## Homo sapiens EP400 (E1A-binding protein p400) (entries 1 to 262 of 524)

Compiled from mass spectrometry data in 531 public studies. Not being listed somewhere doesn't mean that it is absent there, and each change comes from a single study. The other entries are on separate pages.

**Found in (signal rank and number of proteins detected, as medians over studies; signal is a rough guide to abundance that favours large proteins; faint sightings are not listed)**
- H4 cells  rank 230 of 5100 (1 study)
- D283 Med cells  rank 340 of 9600 (1 study)
- SK-MEL-239 cells  rank 450 of 4700 (1 study)
- IMR-32 cells  rank 540 of 3200 (1 study)
- iPSC-derived neural cells  rank 1000 of 8300 (1 study)
- NCI-H929 cells  rank 1100 of 8500 (1 study)
- OCI-Ly1 cells  rank 1000 of 7900 (1 study)
- HMy2.C1R cells  rank 1100 of 7700 (1 study)
- blastocyst  rank 970 of 5800 (1 study)
- LS180 cells  rank 1500 of 11000 (1 study)
- JJN-3 cells  rank 1300 of 8400 (1 study)
- RC-K8 cells  rank 1300 of 7800 (1 study)
- KBM-7 cells  rank 1300 of 7500 (1 study)
- 1BR3-hTERT cells  rank 1300 of 7400 (1 study)
- Panc 10.05 cells  rank 1100 of 5500 (1 study)
- MEL202 R625G-DEG cells  rank 1500 of 7900 (1 study)
- TIG-3 cells  rank 1400 of 6700 (1 study)
- CD34+ hematopoietic stem/progenitor cells  rank 1600 of 7000 (1 study)
- cultured breast cell line  rank 1600 of 6900 (1 study)
- 1321N1 cells  rank 2100 of 11000 (1 study)
- iPSC-derived neuronal cells  rank 1800 of 7600 (1 study)
- NALM-6 cells  rank 1900 of 8100 (1 study)
- AML blasts  rank 1600 of 5800 (2 studies, 450 to 2700)
- embryonic stem cells  rank 1800 of 7200 (5 studies, 1200 to 4800)
- embryoid bodies  rank 1800 of 7200 (1 study)
- cancer cell lines  rank 1800 of 6900 (2 studies, 1400 to 2100)
- OV231 cells  rank 1800 of 7200 (1 study)
- CuFi-5 cells  rank 1300 of 3700 (1 study)
- fibroblasts (Homo sapiens with Human betaherpesvirus 5)  rank 1800 of 6900 (1 study)
- cultured cancer cells  rank 2000 of 8300 (1 study)
- fibroblasts (Homo sapiens with Murine respirovirus)  rank 1900 of 7300 (1 study)
- AMO-1 cells  rank 1200 of 2600 (1 study)
- LM2 cells  rank 2000 of 7400 (1 study)
- SNU-C5 cells (Homo sapiens with Escherichia coli)  rank 2200 of 9100 (1 study)
- tumor  rank 1900 of 6200 (1 study)
- T-ALL cells  rank 1600 of 4800 (2 studies, 580 to 2700)
- KYSE-270 cells  rank 2200 of 8300 (1 study)
- Flp-In T-REx 293 cells  rank 2200 of 8300 (1 study)
- medulloblastoma  rank 2200 of 7700 (2 studies, 1900 to 2400)
- COR-L24 cells  rank 2300 of 8500 (1 study)
- Huh7 cells (Homo sapiens with MERS coronavirus)  rank 2100 of 6900 (1 study)
- HFFF-TERT fibroblasts (Homo sapiens with Human betaherpesvirus 5)  rank 2100 of 7000 (2 studies, 1600 to 2600)
- cervical squamous cell carcinoma cells  rank 2000 of 6300 (1 study)
- PEO1 cells  rank 2000 of 6300 (1 study)
- HT-1080 cells  rank 2300 of 8200 (1 study)
- SNU-C5 cells  rank 2300 of 8000 (1 study)
- KM12 cells  rank 1900 of 5500 (2 studies, 1900 to 2000)
- CHP-212 cells  rank 1200 of 1900 (1 study)
- LNCaP AI cells  rank 2200 of 6700 (1 study)
- TT cells  rank 2400 of 8100 (1 study)
- BT-20 cells  rank 2400 of 8100 (1 study)
- MOLT-4 cells  rank 2000 of 5600 (2 studies, 1300 to 2700)
- medulloblastoma tumor  rank 2400 of 8300 (1 study)
- TEX cells  rank 2200 of 6800 (1 study)
- CD4+ T cells  rank 2400 of 7700 (2 studies, 1100 to 3700)
- THP-1 macrophages  rank 2000 of 5100 (4 studies, 870 to 2900)
- SK-MEL-28 cells  rank 2900 of 11000 (1 study)
- tumor pericytes  rank 2100 of 5600 (1 study)
- SU.86.86 cells  rank 2500 of 7900 (1 study)
- cardiac organoids  rank 2300 of 6600 (1 study)
- MCF7 and T47D cells  rank 2400 of 7400 (1 study)
- HCCLM3 cells  rank 2200 of 5800 (1 study)
- ovarian clear cell carcinoma cells  rank 2200 of 6100 (1 study)
- diffuse intrinsic pontine glioma cells  rank 1500 of 2600 (1 study)
- A549-ACE2 cells  rank 2300 of 6300 (1 study)
- THP-1 cells  rank 2200 of 5900 (12 studies, middle half 1500 to 3000)
- MDA-MB-435 cells  rank 1300 of 2000 (1 study)
- MD55A3 cells  rank 2600 of 7700 (1 study)
- THP-1 macrophages (Homo sapiens with Vaccinia virus)  rank 2500 of 7200 (1 study)
- MIA PaCa-2 cells  rank 2400 of 6800 (5 studies, 1600 to 4500)
- KM12L4a cells  rank 2200 of 5600 (1 study)
- iPSC-derived cardiomyocytes  rank 2400 of 6200 (3 studies, 1700 to 3500)
- renal proximal tubular epithelial cells (Homo sapiens with BK polyomavirus)  rank 2600 of 7500 (1 study)
- A673 cells  rank 2300 of 5900 (2 studies, 1900 to 2700)
- NB1 cells  rank 2800 of 8300 (2 studies, 1600 to 3900)
- A549-ACE2 cells (Homo sapiens with Severe acute respiratory syndrome coronavirus 2)  rank 2400 of 6300 (1 study)
- HLE-B3 cells  rank 2100 of 4600 (1 study)
- CD8+ CAR-T cells  rank 2500 of 6400 (1 study)
- peripheral blood mononuclear cells  rank 2400 of 5900 (3 studies, 1800 to 3200)
- renal proximal tubular epithelial cells  rank 2700 of 7500 (1 study)
- naive T cells  rank 2300 of 5400 (1 study)
- SKOV3-IP1 cells  rank 2500 of 6300 (1 study)
- OVCAR-8 cells  rank 2500 of 6600 (1 study)
- MAST109 cells  rank 2900 of 8700 (1 study)
- OV81.2 cells  rank 2700 of 7200 (1 study)
- PANC-1 cells  rank 2800 of 7800 (3 studies, 2400 to 4800)
- NCI-H660 cells  rank 3100 of 9500 (1 study)
- Merkel cell carcinoma xenograft tumor (Homo sapiens with Mus musculus)  rank 3300 of 11000 (1 study)
- iPSC-derived macrophages  rank 3000 of 9100 (1 study)
- Mast97 cells  rank 3000 of 8700 (1 study)
- spleen  rank 1800 of 3200 (1 study)
- urothelial cells (Homo sapiens with BK polyomavirus)  rank 2800 of 7500 (1 study)
- induced neurons  rank 2800 of 7600 (3 studies, 1700 to 4100)
- Burkitt lymphoma tumor  rank 2200 of 4900 (1 study)
- urothelial cells  rank 2800 of 7500 (1 study)
- HaCaT cells  rank 3000 of 8400 (3 studies, 2600 to 4900)
- induced pluripotent stem cells  rank 2900 of 7800 (13 studies, middle half 2600 to 3500)
- hESC-derived organoids  rank 2800 of 7200 (1 study)
- DU145 cells  rank 2600 of 6200 (2 studies, 1200 to 4000)
- SW1990 cells  rank 2800 of 7000 (1 study)
- K562 cells  rank 2800 of 6900 (16 studies, middle half 1900 to 3600)
- fibroblasts  rank 2900 of 7300 (3 studies, 2000 to 3600)
- AsPC-1 cells  rank 2700 of 6700 (1 study)
- OVCAR-3 cells  rank 3100 of 8700 (2 studies, 1300 to 4900)
- lentoid bodies  rank 3100 of 8700 (1 study)
- ARPE-19 cells  rank 3100 of 8300 (1 study)
- HCT116 cells  rank 2800 of 6700 (19 studies, middle half 2100 to 3600)
- KCNR cells  rank 3200 of 8700 (1 study)
- CD4+CCR6+ T cells  rank 2400 of 5000 (1 study)
- skin tumor  rank 2800 of 6500 (1 study)
- RS4;11 cells  rank 2600 of 5800 (1 study)
- HaCaT cells (Homo sapiens with Human alphaherpesvirus 1)  rank 2600 of 5800 (1 study)
- A549 cells (Homo sapiens with Influenza A virus)  rank 3200 of 8600 (3 studies, 2700 to 5100)
- NCI-H1568 cells  rank 2900 of 7200 (1 study)
- Kasumi-1 cells  rank 2300 of 4500 (3 studies, 1600 to 2600)
- K029A cells  rank 2900 of 6600 (1 study)
- ML-2 cells  rank 2700 of 5800 (1 study)
- Huh7 cells (Homo sapiens with Severe acute respiratory syndrome coronavirus 2)  rank 3100 of 7600 (1 study)
- Caco-2 cells  rank 2900 of 6800 (3 studies, 1500 to 3300)
- bone marrow plasma cells  rank 2700 of 5900 (1 study)
- RKO cells  rank 2900 of 6500 (6 studies, 700 to 3700)
- SEM cells  rank 3200 of 8100 (1 study)
- GP2d cells  rank 2800 of 6200 (1 study)
- SK-N-BE(2) cells (Homo sapiens with Human alphaherpesvirus 3)  rank 2700 of 5600 (1 study)
- honeycomb cyst airway  rank 2100 of 3500 (1 study)
- VCaP cells  rank 2800 of 6300 (2 studies, 2100 to 3600)
- Ramos cells  rank 3000 of 6700 (2 studies, 2500 to 3400)
- Hs 578T cells  rank 2700 of 5500 (1 study)
- Calu-3 cells (Homo sapiens with Severe acute respiratory syndrome coronavirus 2)  rank 3100 of 7400 (3 studies, 3000 to 4000)
- HFFF-TERT fibroblasts (Homo sapiens with human cytomegalovirus)  rank 2800 of 5800 (1 study)
- 22Rv1 cells  rank 2900 of 6000 (5 studies, 2400 to 3800)
- MCF-7 cells  rank 3200 of 7300 (14 studies, middle half 2400 to 4100)
- WaGa cells (Homo sapiens with Merkel cell polyomavirus)  rank 2400 of 4200 (1 study)
- prostate tumor orthograft (Homo sapiens with Mus musculus)  rank 2000 of 3000 (1 study)
- MDA-MB-231-LM2 cells  rank 2800 of 5600 (1 study)
- trophectoderm-like cells  rank 3500 of 8600 (1 study)
- SH-SY5Y cells  rank 3400 of 8000 (10 studies, middle half 2500 to 4300)
- HAP1 cells  rank 3200 of 7200 (8 studies, middle half 2900 to 3600)
- NB4 cells  rank 2900 of 6000 (1 study)
- skin fibroblasts  rank 2400 of 4100 (1 study)
- HEK293 cells  rank 3200 of 7100 (28 studies, middle half 2600 to 4100)
- prostate cancer cells  rank 3500 of 8400 (2 studies, 3400 to 3600)
- 293T cells  rank 3300 of 7600 (1 study)
- U-87 MG cells  rank 3400 of 7900 (2 studies, 3100 to 3700)
- Ishikawa cells  rank 3200 of 6800 (1 study)
- Caco-2 cells (Homo sapiens with Severe acute respiratory syndrome coronavirus 2)  rank 3300 of 7400 (1 study)
- Calu-3 cells  rank 3300 of 7400 (2 studies, 2800 to 3900)
- HUVEC-CS cells  rank 3000 of 5900 (1 study)
- MDA-MB-468 cells  rank 3000 of 6200 (4 studies, 1800 to 3500)
- memory T cells  rank 2900 of 5500 (1 study)
- Flp-In 293 cells  rank 3400 of 7700 (1 study)
- OCI-AML3 cells  rank 2800 of 5200 (2 studies, 2600 to 2900)
- SCC13 cells  rank 2600 of 4400 (1 study)
- 293T cells (Homo sapiens with Severe acute respiratory syndrome coronavirus 2)  rank 3400 of 7600 (1 study)
- iPSC-derived neurons  rank 3600 of 8200 (2 studies, 2100 to 5000)
- neural stem cells  rank 3600 of 8400 (2 studies, 3500 to 3700)
- SaOS-2 cells  rank 3300 of 7000 (1 study)
- gastric cancer cell lines  rank 3400 of 7500 (1 study)
- foreskin fibroblasts  rank 3400 of 7200 (1 study)
- MDA-MB-231 cells  rank 3200 of 6500 (12 studies, middle half 3000 to 4200)
- lung  rank 3900 of 9800 (2 studies, 3400 to 4400)
- ovarian tumor  rank 3600 of 8100 (2 studies, 3100 to 4000)
- monocytes  rank 2500 of 3900 (1 study)
- HPAC cells  rank 3100 of 6100 (1 study)
- MM.1S cells  rank 3300 of 7000 (3 studies, 1200 to 3400)
- A375 cells  rank 3200 of 6500 (6 studies, 2100 to 3700)
- A549 cells (Homo sapiens with Influenza B virus)  rank 2900 of 5300 (1 study)
- ME-1 cells  rank 3000 of 5800 (1 study)
- A549 cells  rank 3500 of 7500 (14 studies, middle half 2900 to 4400)
- HepG2 cells  rank 3500 of 7500 (12 studies, middle half 3000 to 4600)
- SK-N-BE(2) cells  rank 3300 of 6600 (2 studies, 2400 to 4200)
- keratinocytes  rank 2800 of 4900 (1 study)
- MKL-1 cells (Homo sapiens with Merkel cell polyomavirus)  rank 2500 of 3900 (1 study)
- AML cells  rank 3100 of 5700 (3 studies, 2000 to 4100)
- OE33 cells  rank 3000 of 5500 (1 study)
- HMC3 cells  rank 3700 of 8100 (2 studies, 3200 to 4100)
- PNT1A cells  rank 3000 of 5300 (1 study)
- PLB-985 cells  rank 3100 of 5900 (1 study)
- LS1034 cells  rank 3600 of 7900 (1 study)
- OCI-AML5 cells  rank 3100 of 5900 (1 study)
- HL-60 cells  rank 3100 of 5700 (3 studies, 1300 to 3500)
- Jurkat cells  rank 3500 of 7100 (10 studies, middle half 2900 to 3900)
- EOL-1 cells  rank 3200 of 5900 (1 study)
- liver sinusoidal endothelial cells  rank 3400 of 6800 (1 study)
- melanoma cells  rank 3600 of 7400 (1 study)
- brain  rank 3300 of 6300 (1 study)
- colorectal cancer organoids  rank 3300 of 6300 (2 studies, 3100 to 3500)
- OCI-AML2 cells  rank 3000 of 5200 (2 studies, 3000 to 3100)
- testis  rank 3100 of 5700 (1 study)
- GAMG cells  rank 3500 of 7000 (2 studies, 3000 to 4000)
- HBEC3-KT cells  rank 2800 of 4600 (1 study)
- BT-549 cells  rank 3500 of 7200 (2 studies, 3000 to 4100)
- 451Lu cells  rank 2600 of 4000 (1 study)
- giant cell tumor of bone cells  rank 3500 of 7000 (1 study)
- acute myeloid leukemia cells  rank 2700 of 4300 (1 study)
- mesenchymal stem cells  rank 3500 of 6900 (2 studies, 2900 to 4000)
- glioblastoma cells  rank 3900 of 8700 (2 studies, 2400 to 5400)
- U-937 cells  rank 3300 of 6100 (4 studies, 1900 to 3800)
- glioma stem cells  rank 3900 of 8500 (2 studies, 3500 to 4300)
- Huh7 cells  rank 3700 of 7600 (7 studies, 1900 to 5100)
- HEL92.1.7 cells  rank 3200 of 5800 (1 study)
- HEK293T cells  rank 3400 of 6300 (25 studies, middle half 2800 to 4100)
- iPSC-derived cardiac cells  rank 3500 of 6800 (1 study)
- osteosarcoma cells  rank 3600 of 7100 (1 study)
- RH36 cells  rank 2800 of 4300 (1 study)
- KG-1 cells  rank 3300 of 6000 (1 study)
- SIG-M5 cells  rank 3300 of 5800 (1 study)
- cancer-associated fibroblasts  rank 3500 of 6700 (2 studies, 3000 to 4000)
- U2OS cells  rank 3600 of 7000 (10 studies, middle half 2300 to 4200)
- THP-1 cells (Homo sapiens with Semliki Forest virus)  rank 3000 of 4900 (1 study)
- SK-OV-3 cells  rank 2800 of 4400 (2 studies, 2400 to 3300)
- Ewing sarcoma cells  rank 3700 of 7300 (1 study)
- A549 cells (Homo sapiens with Human adenovirus C serotype 5)  rank 3300 of 5600 (1 study)
- T24 cells  rank 3800 of 7700 (2 studies, 3000 to 4700)
- peripheral blood leukemia cells  rank 3300 of 5600 (3 studies, 2800 to 3600)
- HFFF2 cells (Homo sapiens with Human betaherpesvirus 5)  rank 3600 of 6800 (1 study)
- OPM-2 cells  rank 4000 of 8100 (1 study)
- RD cells  rank 3900 of 7700 (2 studies, 3500 to 4300)
- KG-1a cells  rank 3400 of 6000 (1 study)
- SUM159PT cells  rank 3400 of 6000 (4 studies, 2100 to 3600)
- H1299 cells  rank 3900 of 7500 (2 studies, 3300 to 4400)
- SK-BR-3 cells  rank 3300 of 5600 (1 study)
- tonsil  rank 3200 of 5000 (1 study)
- EA.hy926 cells  rank 4000 of 7900 (2 studies, 3900 to 4000)
- neurons  rank 3400 of 5800 (1 study)
- MV4-11 cells  rank 3800 of 7000 (4 studies, 3300 to 4300)
- breast  rank 3500 of 5900 (1 study)
- MOLM-13 cells  rank 4000 of 7600 (2 studies, 3300 to 4600)
- U1 cells (Homo sapiens with Human immunodeficiency virus 1)  rank 3600 of 6400 (1 study)
- neural progenitor cells  rank 3900 of 7300 (3 studies, 2900 to 4900)
- Mono-Mac-6 cells  rank 3500 of 6000 (1 study)
- liver  rank 3600 of 6300 (2 studies, 2200 to 5100)
- LNCaP cells  rank 3700 of 6400 (4 studies, 3500 to 3900)
- T2 cells  rank 3200 of 4700 (1 study)
- H9 embryonic stem cells  rank 3100 of 4600 (1 study)
- AC16 cells (Homo sapiens with Severe acute respiratory syndrome coronavirus 2)  rank 3000 of 4400 (1 study)
- Huh7 cells (Homo sapiens with SARS coronavirus)  rank 3700 of 6500 (1 study)
- HT-29 cells  rank 4200 of 8300 (4 studies, 1600 to 5400)
- MCF10A cells  rank 3800 of 6800 (4 studies, 2700 to 5800)
- cerebral organoids  rank 4000 of 7500 (3 studies, 3000 to 4700)
- MM6 cells  rank 3600 of 5900 (1 study)
- brain organoids (Homo sapiens with Oropouche virus)  rank 3400 of 5200 (1 study)
- WM239A cells  rank 4000 of 7200 (1 study)
- N/TERT-1 keratinocytes  rank 3900 of 6900 (1 study)
- double-positive cells  rank 3600 of 5800 (1 study)
- PC-3 cells  rank 3900 of 6900 (7 studies, 1900 to 5500)
- DLD-1 cells  rank 4400 of 8900 (3 studies, 4300 to 5500)
- oral squamous cell carcinoma  rank 3200 of 4600 (1 study)
- UT-7 cells  rank 3600 of 5900 (1 study)
- hTERT RPE-1 cells  rank 4200 of 7800 (2 studies, 2900 to 5400)
- A549-hACE2 cells  rank 3900 of 6700 (1 study)
- T47D cells  rank 3700 of 6200 (2 studies, 3200 to 4200)
- peripheral blood AML blasts  rank 3500 of 5500 (1 study)
- A549-hACE2 cells (Homo sapiens with Severe acute respiratory syndrome coronavirus 2)  rank 3900 of 6700 (1 study)
- JeKo-1 cells  rank 3500 of 5500 (1 study)
- PSN1 cells  rank 4500 of 8900 (1 study)
- bone marrow mesenchymal stem cells  rank 4000 of 7100 (1 study)
- QBI-293 cells  rank 4000 of 7000 (1 study)
- T-REx-293 cells  rank 4000 of 7100 (2 studies, 3600 to 4400)
- brain endothelial cells  rank 4400 of 8500 (1 study)
- kidney tubular epithelial cells  rank 4600 of 9200 (1 study)
- GSC456 glioblastoma stem cells  rank 4000 of 7000 (1 study)